== GM3 34:1;O2 ==

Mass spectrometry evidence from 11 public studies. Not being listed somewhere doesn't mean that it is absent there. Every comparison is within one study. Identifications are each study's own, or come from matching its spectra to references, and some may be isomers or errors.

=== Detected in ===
- HEK293 cells (Homo sapiens) — 2 studies
- blood plasma (Homo sapiens) — 1 study
- A375 cells (Homo sapiens) — 1 study
- iPSC-derived microglia (Homo sapiens) — 1 study
- blood (Homo sapiens) — 1 study
- HAP1 cells (Homo sapiens) — 1 study
- RCC4 cells (Homo sapiens) — 1 study
- C2C12 cells (Mus musculus) — 1 study
- adrenal gland (Mus musculus) — 1 study
- ear skin (Mus musculus) — 1 study
- eye (Mus musculus) — 1 study
- kidney (Mus musculus) — 1 study
- retina (Mus musculus) — 1 study
- brain (Mus musculus) — 1 study
- cortex (Mus musculus) — 1 study
- blood plasma (Rattus norvegicus) — 1 study